# CSN1S1 (Alpha-S1-casein), Homo sapiens

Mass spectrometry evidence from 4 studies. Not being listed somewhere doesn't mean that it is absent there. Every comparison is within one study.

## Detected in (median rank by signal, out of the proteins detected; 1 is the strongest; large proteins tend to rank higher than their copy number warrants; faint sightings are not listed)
  breast milk	#2 of 270 (2 studies, 2 to 3)

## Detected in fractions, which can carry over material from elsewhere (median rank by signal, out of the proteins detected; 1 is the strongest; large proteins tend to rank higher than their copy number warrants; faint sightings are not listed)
  milk, extracellular vesicles	#4 of 140 (1 study)
  breast milk, milk serum	#7 of 200 (1 study)